**Unc5a, Netrin receptor UNC5A, Mus musculus**

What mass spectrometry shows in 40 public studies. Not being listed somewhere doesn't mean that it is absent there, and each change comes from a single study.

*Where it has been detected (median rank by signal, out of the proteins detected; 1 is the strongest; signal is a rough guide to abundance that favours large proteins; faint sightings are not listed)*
hippocampus — #3000 of 5600 (12 studies, middle half 2700 to 3300)
prefrontal cortex — #3300 of 6300 (2 studies, 3200 to 3500)
nucleus accumbens — #3100 of 5400 (1 study)
cerebral cortex — #3700 of 6600 (3 studies, 3200 to 3800)
striatum — #4100 of 7700 (2 studies, 4000 to 4100)
hippocampal neurons — #4500 of 7300 (2 studies, 4300 to 4700)
brain — #4400 of 6900 (9 studies, middle half 4100 to 4600)
primary neurons — #5100 of 9200 (1 study)
thalamus — #5400 of 8800 (1 study)
hippocampal graft (Homo sapiens with Mus musculus) — #5000 of 7600 (1 study)

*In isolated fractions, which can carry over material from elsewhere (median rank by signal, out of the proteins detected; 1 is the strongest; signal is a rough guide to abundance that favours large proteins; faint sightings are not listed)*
hippocampus, synaptosomes — #1200 of 5600 (2 studies, 710 to 1800)
cerebral cortex, synaptosomes — #2100 of 8100 (1 study)

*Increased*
4 weeks vs 1 week of age — brain of C57BL/6J mice — 1.9× (n=9)

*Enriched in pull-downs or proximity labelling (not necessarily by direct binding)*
PSD95 intrabody-TurboID vs control TurboID, wild-type mice, 1 month — biotinylated proteins captured from hippocampal CA1 pyramidal neurons of mice — 3.9× (n=4)
PSD95 intrabody-TurboID vs control TurboID, AppNL-G-F mice, 1 month — biotinylated proteins captured from hippocampal CA1 pyramidal neurons of mice — 3.4× (n=4)
PSD95 intrabody-TurboID vs control TurboID, wild-type mice, 6 months — biotinylated proteins captured from hippocampal CA1 pyramidal neurons of mice — 3.2× (n=4)
PSD95 intrabody-TurboID vs control TurboID, AppNL-G-F mice, 6 months — biotinylated proteins captured from hippocampal CA1 pyramidal neurons of mice — 2.4× (n=4); this study has 3 more such comparisons
PSD-targeted TurboID vs no TurboID — streptavidin pull-downs from somatosensory cortex of Tlx3-Cre mice (layer 5 IT neurons) — 2.4× (n=2)
PSD-targeted TurboID vs cytoplasmic TurboID — streptavidin pull-downs from somatosensory cortex of Tlx3-Cre mice (layer 5 IT neurons) — 2.3× (n=3)
PSD-targeted TurboID vs no TurboID — streptavidin pull-downs from somatosensory cortex of Sim1-Cre mice (layer 5 PT neurons) — quantified only in Sim1 PSD (n=2)

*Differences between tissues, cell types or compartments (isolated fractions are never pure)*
cerebellum vs frontal cortex — Mus musculus — 2.8× lower (n=8)
kidney vs brain — Mus musculus — 2.9× lower (n=2)
liver vs brain — Mus musculus — 2.4× lower (n=2)

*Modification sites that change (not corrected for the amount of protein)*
S445 phosphorylation (Q8K1S4): high KCl (56 mM, 5 min) vs low KCl (5.6 mM, 5 min) — cultured hippocampal neurons from mouse embryos (DIV21) — 2× lower (n=4)
S445 phosphorylation (Q8K1S4): pilocarpine-induced status epilepticus vs mock treatment, both 4 h after, diazepam given to both — hippocampus of adult male C57BL/6N mice — 1.4× lower (n=4)
S718 phosphorylation (Q8K1S4): TrkC D240A;D242A knock-in vs wild type — cortex of 4-6 week-old mice — 1.6× lower (n=4)